## NFYB Nuclear transcription factor Y subunit beta in Gallus gallus

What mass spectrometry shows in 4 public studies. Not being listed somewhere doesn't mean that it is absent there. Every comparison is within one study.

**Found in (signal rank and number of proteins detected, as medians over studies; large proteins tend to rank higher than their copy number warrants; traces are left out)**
  midbrain — rank 2000 of 5800 (1 study)
  brain — rank 2500 of 6300 (1 study)
  bursa of Fabricius (Gallus gallus with Reticuloendotheliosis virus) — rank 3200 of 5600 (1 study)

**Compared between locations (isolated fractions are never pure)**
  Gallus gallus embryo cells; migrasomes (collagen) vs cell body: 2.5-fold lower (n=3)